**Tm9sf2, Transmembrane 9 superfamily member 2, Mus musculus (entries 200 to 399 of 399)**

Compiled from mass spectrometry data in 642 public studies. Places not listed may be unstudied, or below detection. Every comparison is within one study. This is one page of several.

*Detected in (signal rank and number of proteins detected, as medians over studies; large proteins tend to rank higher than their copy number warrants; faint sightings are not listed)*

subcutaneous white adipose tissue [rank 2000 of 6100 (3 studies, 1900 to 2000)]
liver [rank 1800 of 5200 (70 studies, middle half 1500 to 2200)]
CD4+ T cells [rank 2100 of 7100 (7 studies, 1500 to 3200)]
head [rank 1900 of 5800 (1 study)]
adipose tissue [rank 2100 of 6500 (1 study)]
cortical cultures (Mus musculus with Human alphaherpesvirus 1) [rank 1600 of 4100 (1 study)]
granulosa cells [rank 1500 of 3200 (1 study)]
naive CD4+ T cells [rank 1600 of 3800 (3 studies, 1500 to 1900)]
neuroblastoma tumor [rank 2400 of 8200 (2 studies, 1600 to 3100)]
right ventricle [rank 1900 of 4900 (3 studies, 1200 to 2400)]
right atrium [rank 2000 of 5500 (2 studies, 1300 to 2600)]
embryonic stem cells [rank 1900 of 5200 (18 studies, middle half 1500 to 2200)]
MH22a cells [rank 2100 of 6300 (1 study)]
ear dermis [rank 1200 of 2000 (1 study)]
ML-1 cells [rank 2200 of 7000 (1 study)]
synovial fluid [rank 1200 of 2000 (1 study)]
NIH-3T3 cells [rank 2000 of 5800 (4 studies, 1600 to 2300)]
B16 cells [rank 2000 of 5600 (1 study)]
sciatic nerve [rank 2200 of 6400 (5 studies, 1100 to 3700)]
GT1-7 cells [rank 1600 of 3700 (1 study)]
primary myoblasts [rank 1900 of 5000 (2 studies, 1000 to 2800)]
lymph node T cells [rank 2300 of 7000 (1 study)]
back skin dermis [rank 1200 of 1900 (1 study)]
heart [rank 1800 of 4500 (21 studies, middle half 1500 to 2100)]
muscle [rank 1600 of 3500 (1 study)]
neocortex [rank 2000 of 5100 (1 study)]
primary hepatocytes [rank 2000 of 4900 (2 studies, 1100 to 2900)]
lung adenocarcinoma cells [rank 2100 of 5500 (1 study)]
Hoxb8-derived neutrophils [rank 1800 of 3900 (1 study)]
glomerulus [rank 1800 of 4100 (4 studies, 800 to 2000)]
CGR8 cells [rank 2200 of 6000 (1 study)]
pulmonary artery smooth muscle cells [rank 1300 of 2200 (1 study)]
kidney tubules [rank 2200 of 6100 (2 studies, 2100 to 2300)]
blood basophils [rank 1700 of 3700 (1 study)]
Th2 cells [rank 2400 of 7200 (2 studies, 2400 to 2500)]
pluripotent stem cells [rank 2400 of 7000 (1 study)]
lung neutrophils [rank 1800 of 4000 (2 studies, 1100 to 2600)]
skeletal muscle [rank 1900 of 4200 (6 studies, 1700 to 2400)]
cortical neurons [rank 2100 of 5500 (7 studies, 1200 to 2500)]
prefrontal cortex [rank 2200 of 5600 (4 studies, 1800 to 3000)]
hypothalamus [rank 2400 of 6700 (4 studies, 1400 to 3000)]
calvaria [rank 2000 of 4600 (1 study)]
brain [rank 2200 of 5500 (38 studies, middle half 1900 to 2500)]
Th17 cells [rank 2000 of 4600 (2 studies)]
iKras PDAC cells [rank 2100 of 5100 (1 study)]
bone marrow-derived dendritic cells (Mus musculus with Murine coronavirus) [rank 1500 of 2600 (1 study)]
hippocampus [rank 2100 of 4800 (29 studies, middle half 1800 to 2400)]
gastruloids [rank 2200 of 5000 (1 study)]
reprogrammed hepatocytes [rank 1900 of 3800 (1 study)]
brainstem [rank 2100 of 5000 (2 studies, 1800 to 2500)]
lens [rank 1700 of 3100 (2 studies, 1500 to 1900)]
circle of Willis [rank 1900 of 4000 (1 study)]
tendon [rank 1900 of 3600 (1 study)]
CLU177 cells [rank 2000 of 4100 (1 study)]
striatum [rank 2600 of 6500 (5 studies, 1500 to 4700)]
KPK cells [rank 1900 of 3700 (1 study)]
pre-B cells [rank 1800 of 3100 (1 study)]
saliva [rank 1700 of 2700 (1 study)]
spinal cord [rank 2400 of 5300 (2 studies, 1900 to 3000)]
soleus muscle [rank 2300 of 4900 (4 studies, 2100 to 2700)]
cortical neurons (Mus musculus with West Nile virus) [rank 2300 of 4800 (1 study)]
BMA3.1A7 cells [rank 2500 of 5500 (1 study)]
Pfa1 cells [rank 2200 of 4100 (1 study)]
Y1 cells [rank 2000 of 3400 (1 study)]
brown adipose tissue [rank 2300 of 4700 (7 studies, 1700 to 3300)]
pancreatic cancer cells [rank 2900 of 7100 (1 study)]
heart infarct border zone [rank 1800 of 2900 (1 study)]
fetal liver HSPCs [rank 2100 of 3800 (1 study)]
pelvis [rank 2700 of 6100 (1 study)]
3T3-L1 adipocytes [rank 1900 of 3000 (1 study)]
femur [rank 2800 of 6200 (1 study)]
KP-1 cells [rank 2200 of 3600 (1 study)]
pancreatic cancer organoids [rank 2600 of 5100 (1 study)]
spleen T cells [rank 2100 of 3300 (1 study)]
kidney medullary cells [rank 2400 of 4200 (1 study)]
forepaw [rank 2200 of 3500 (1 study)]
dentate gyrus granule cell layer [rank 2300 of 3700 (1 study)]
forearm bone [rank 3000 of 6400 (1 study)]
LLC cells [rank 2800 of 5500 (1 study)]
Hepa 1-6 cells [rank 3100 of 6100 (2 studies, 2400 to 3800)]
ventral tegmental area [rank 2300 of 3200 (1 study)]
induced regulatory T cells [rank 2500 of 3800 (1 study)]
Hoxb8 progenitor cells [rank 2800 of 4800 (1 study)]
nucleus accumbens [rank 3200 of 5400 (1 study)]
E0771 cells [rank 3700 of 6000 (1 study)]
LM3 cells [rank 3700 of 5800 (1 study)]

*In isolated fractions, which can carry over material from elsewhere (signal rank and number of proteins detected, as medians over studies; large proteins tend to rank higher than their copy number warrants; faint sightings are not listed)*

COPI vesicles [rank 29 of 560 (1 study)]
intestine, integral membranes [rank 120 of 1900 (1 study)]
lung, extracellular vesicles [rank 220 of 2600 (1 study)]
placenta, extracellular vesicles [rank 170 of 1200 (1 study)]
spleen, integral membranes [rank 230 of 2200 (1 study)]
small intestinal epithelial cells, membranes [rank 410 of 6400 (1 study)]
B16-F1R2 cells, extracellular vesicles [rank 200 of 1500 (1 study)]
splenic dendritic cells, plasma membrane [rank 200 of 1400 (1 study)]
adipocytes, extracellular vesicles [rank 250 of 1800 (1 study)]
B16-F1 cells, extracellular vesicles [rank 240 of 1500 (1 study)]
bone marrow, membranes [rank 640 of 8500 (1 study)]
kidney, extracted fraction [rank 360 of 2300 (1 study)]
Melan-A cells, extracellular vesicles [rank 230 of 830 (1 study)]
kidney, integral membranes [rank 340 of 1700 (1 study)]
B16-F10 cells, extracellular vesicles [rank 350 of 1500 (1 study)]
embryonic fibroblasts, membranes [rank 570 of 3700 (1 study)]
mesothelial cells, membranes [rank 730 of 6000 (1 study)]
splenic dendritic cells, intracellular compartment [rank 370 of 1500 (1 study)]
brain, extracellular vesicles [rank 480 of 2100 (1 study)]
lung, integral membranes [rank 490 of 2200 (1 study)]
urinary bladder, integral membranes [rank 450 of 1800 (1 study)]
primary myoblasts, cytoplasm [rank 690 of 3800 (1 study)]
liver, membranes [rank 470 of 1600 (1 study)]
tail tendon, soluble fraction [rank 610 of 2600 (1 study)]
E0771 LM2 cells, plasma membrane [rank 730 of 3300 (1 study)]
neocortex, polysomes [rank 560 of 2000 (1 study)]
cortical neuron soma, soma [rank 1000 of 5800 (1 study)]
T-cell blasts, exosomes [rank 760 of 3100 (1 study)]
J774 macrophages, light membranes [rank 760 of 3100 (1 study)]
dermal microvascular endothelial cells, extracellular vesicles [rank 800 of 3300 (1 study)]
retina, membranes [rank 900 of 4200 (1 study)]
cerebral cortex, synaptosomes [rank 1300 of 8100 (1 study)]
hepatic stellate cells, membranes [rank 880 of 3900 (1 study)]
frontal cortex, synaptosomes [rank 780 of 3000 (1 study)]
hippocampus, synaptosomes [rank 1300 of 8100 (1 study)]
brain, membranes [rank 980 of 4300 (2 studies, 960 to 990)]
striatum, synaptosomes [rank 1300 of 7800 (1 study)]
cerebral cortex, cytosol [rank 1700 of 8200 (1 study)]
gonadal white adipocytes, culture medium [rank 1600 of 6900 (1 study)]
C2C12 cells, cytoplasm [rank 1700 of 6900 (1 study)]
brain microvessels, microvascular fragments [rank 2000 of 9100 (1 study)]
hippocampus, cytosol [rank 2200 of 7800 (1 study)]

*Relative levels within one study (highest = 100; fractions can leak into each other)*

intestinal crypt (Paneth cell-enriched) 100, intestinal villus 92, intestinal smooth muscle 20
4-cell embryo 100, late 2-cell embryo 93, MII oocytes 92, 8-cell embryo 77, down to blastocyst 37
microglia 100, cultured microglia 50, BV-2 cells 35
large intestine 100, stomach 46, small intestine 45, lung 28, down to heart 14
dorsal root ganglion 100, paw skin 60, dorsal spinal cord 30, sciatic nerve 24
fractions of 4T1 cells: motile vesicles 100, 2800 g pellet 45, blebbisomes 18, small extracellular vesicles 13, down to large extracellular vesicles 9

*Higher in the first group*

anti-CD40 (40 h) vs naive [B cells purified from lymph nodes of adult C57BL/6 mice]: 1.6× (n=3)
anti-IgM (40 h) vs naive [B cells purified from lymph nodes of adult C57BL/6 mice]: 1.7× (n=3)
CD3/CD28 activation for 24 h vs non-stimulated, empty vector [primary CD4+ T cells from mice transduced with an empty vector]: 1.5× (n=4)
CD3/CD28 activation for 48 h vs non-stimulated, empty vector [primary CD4+ T cells from mice transduced with an empty vector]: 1.8× (n=4)
wild-type C. rodentium-attached cells (6 dpi) vs uninfected [EpCAM+ colonic epithelial cells sorted from distal colon of C57BL/6 mice]: 1.4× (n=3)
CRM12 C. rodentium-attached cells (6 dpi) vs uninfected [EpCAM+ colonic epithelial cells sorted from distal colon of C57BL/6 mice]: 1.4× (n=3)
CYLD-deficient vs wild-type, day 3 of reprogramming [mouse embryonic fibroblasts and early iPSC colonies during reprogramming with Yamanaka factors]: 1.6× (n=3)
4 weeks high-fat diet then 4 weeks chow vs 8 weeks regular chow [epididymal visceral white adipose tissue of mice]: 1.9× (n=5)
day 4 neutrophils vs day 0 progenitors, control cells [neutrophils differentiated from mouse Hoxb8 cells for 4 days vs mouse Hoxb8 cell-derived progenitors, before differentiation]: 2.3× (n=3)
DEN-induced tumor vs saline-treated liver [mitochondria isolated from liver of adult C3H/HeJ mice]: 4.1× (n=8)
DEN-induced tumor vs nontumor tissue of DEN-treated mice [mitochondria isolated from liver of adult C3H/HeJ mice]: 3.5× (n=9)
SEKI melanoma xenograft cachexia vs tumour-free controls, females [liver of BALB/c nude mice]: 1.5× (n=2)
SEKI melanoma xenograft cachexia vs tumour-free controls, males [liver of BALB/c nude mice]: 1.4× (n=2)
high-fat diet with ethanol in drinking water vs untreated [peptidisc membrane protein library from liver of mice]: 2.6× (n=3)
C26 tumour-bearing cachexia vs PBS control, both vehicle-treated [liver of adult male CD2F1 mice]: 1.7× (n=4)
bleomycin vs saline, in Vcan heterozygous mice [lung tissue of mice]: 1.6× (n=3)
IgE, IL-4 and IL-33 vs untreated [cultured primary mouse mast cells]: 1.8× (n=4)
osmotic stress (sucrose 450 mosm/L, 24 h) vs control medium, both mock transfected [mouse embryonic fibroblast (MEF) cells]: 1.8× (n=5)
osmotic stress (sucrose 450 mosm/L, 24 h) vs control medium, both Bpgm knockdown [mouse embryonic fibroblast (MEF) cells]: 1.7× (n=5)
postnatal day 5 vs day 2 [oocytes isolated from mouse ovaries]: 1.5× (n=6)
24 h 2D culture of primary hepatocytes vs whole liver [primary hepatocytes isolated from liver of adult male C57BL/6NTac mice and 2D-cultured vs liver of adult male C57BL/6NTac mice]: 2.2× (n=8)
zygotene vs leptotene spermatocytes [sorted male germ cells from mouse testis]: 1.7× (n=3)
activated (CD11a-positive) vs control (CD11a-negative) CD4+ T cells, in P2rx7 knockout mice [flow-sorted splenic CD4+ T cells from Plasmodium chabaudi-infected mice at day 6 of infection]: 2× (n=3)

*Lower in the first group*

MYCi361 vs untreated, both activated [primary B cells from mouse lymph nodes]: 4.2× (n=3)
blastocyst vs full-grown oocyte [blastocysts from C57BL/6J female x PWK/PhJ male mice, cultured in vitro from 8-cell embryos vs full-grown oocytes of C57BL/6J female mice]: 5.2× (n=2)
heterozygous Chchd10 mutant knock-in vs wild type [heart tissue of mice]: 1.5× (n=4)
Pam3CSK4 (100 ng/mL, 6 h) vs untreated [immortalized bone-marrow-derived macrophages from mice]: 2.3× (n=3)
extracellular Kdo2-lipid A (1 ng/mL, 24 h) vs untreated [immortalized bone-marrow-derived macrophages from mice]: 1.6× (n=3)
transfected Kdo2-lipid A (1 ng/mL, 24 h) vs untreated [immortalized bone-marrow-derived macrophages from mice]: 1.9× (n=3)
Pam3CSK4 priming then transfected Kdo2-lipid A vs untreated [immortalized bone-marrow-derived macrophages from mice]: 1.9× (n=3)
Pam3CSK4 priming then transfected lipid IVa vs untreated [immortalized bone-marrow-derived macrophages from mice]: 1.7× (n=3)
lean-mouse adipocyte EVs (ultracentrifugation) vs vehicle [SILAC heavy-labelled mouse MIN6 insulinoma cells]: 1.6× (n=4)
8F mini-oocytes (day 21) vs in vivo fully grown oocytes [oocyte-like cells (mini-oocytes) induced in culture from mouse embryonic stem cells vs fully grown oocytes collected from ovaries of mice]: 1.5× (n=3)
AdipoR1 knockout vs wild type [neural retina of mice]: 1.5× (n=6)
14-week-old vs 4-week-old females [sciatic nerve of C57BL/6J mice]: 1.9× (n=3)

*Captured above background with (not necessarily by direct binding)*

astrocyte TurboID endfoot pull-down vs tdTomato control pull-down, both PBS-injected [streptavidin pull-downs of biotinylated proteins from isolated cortical blood vessels of adult mice with astrocyte-specific AAV expression]: 3× (n=3)
astrocyte TurboID endfoot pull-down vs tdTomato control pull-down, both LPS-injected [streptavidin pull-downs of biotinylated proteins from isolated cortical blood vessels of adult mice with astrocyte-specific AAV expression]: 3.9× (n=3)
FZD4-BioID pull-down vs GFP-BioID pull-down [streptavidin pull-downs of V5-FZD4-BioID from mouse bEnd.3 brain endothelial cells vs streptavidin pull-downs of GFP-BioID from mouse bEnd.3 brain endothelial cells]: 3× (n=2)
TurboID-expressing cells vs untransduced cells, both with biotin and PBS [streptavidin pull-downs of biotinylated proteins from BV-2 mouse microglia expressing TurboID alone vs streptavidin pull-downs of biotinylated proteins from untransduced BV-2 mouse microglia]: 5.5× (n=3)
LysoTag (L+) lysosome IP vs control (L-) IP [lysosome immunoprecipitates from liver of adult mice]: 38× (n=3)

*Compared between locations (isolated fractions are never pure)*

MoVes vs small EVs [extracellular vesicles from mouse 4T1 breast cancer cells]: 8.2× higher (n=3)
MoVes vs large EVs [extracellular vesicles from mouse 4T1 breast cancer cells]: 9.6× higher (n=3)
brain capillary fraction vs whole brain lysate [Mus musculus]: 2.4× higher (n=4)
isolated brain endothelial cells vs full brain tissue [Mus musculus]: 3.4× higher (n=4)
GFP-positive interneurons vs GFP-negative cells, both from sham mice [Mus musculus]: 1.8× lower (n=6)
GFP-positive interneurons vs GFP-negative cells, both sham [Mus musculus]: 1.6× lower (n=6)
dentate gyrus granule cells vs CA pyramidal cells [Mus musculus]: 2.3× lower (n=2)
distal vs proximal colon epithelium [Mus musculus]: 1.6× lower (n=4)
dorsal spinal cord vs dorsal root ganglia [Mus musculus]: 3.3× lower (n=6)
crypt region (Paneth cell-enriched) vs smooth muscle [laser-capture microdissected regions of mouse small intestine]: 5.2× higher (n=3)
kidney vs brain [Mus musculus]: 1.6× higher (n=2)
left atrium vs left ventricle [heart tissue of mice]: 1.7× higher (n=3)
Lgr5-high cells vs Lgr5-low cells [Mus musculus]: 1.7× lower (n=12)
liver vs brain [Mus musculus]: 1.3× higher (n=2)
lung vs kidney [Mus musculus]: 1.7× lower (n=3)
lung vs liver [Mus musculus membranes]: 3.9× higher (n=3)
podocytes vs endothelial cells [Mus musculus]: 1.5× higher (n=5)
epithelial cell-enriched fraction vs whole jejunum tissue [Mus musculus]: 1.5× higher (n=9)
TIS vs parental cell lysate [Mus musculus T-cell blasts]: 2.4× lower (n=3)
exosomes vs parental cell lysate [Mus musculus T-cell blasts]: 4.8× higher (n=3)
exosomes vs parental cell lysate [Mus musculus T-cell blasts]: 3.1× higher (n=3)
tendon vs central muscle [soleus muscle of mice, dissected into parts]: 6.9× higher (n=4)
tendon vs muscle-tendon junction [soleus muscle of mice, dissected into parts]: 3.6× higher (n=4)
thymus vs spleen [Mus musculus]: 1.7× lower (n=3)

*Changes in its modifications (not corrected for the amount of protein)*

S337 phosphorylation (P58021): HBSS starvation (1 h) vs fed DMEM, in ULK1-re-expressing cells [ULK1/ULK2 double knockout mouse embryonic fibroblasts]: 1.9× higher (n=5)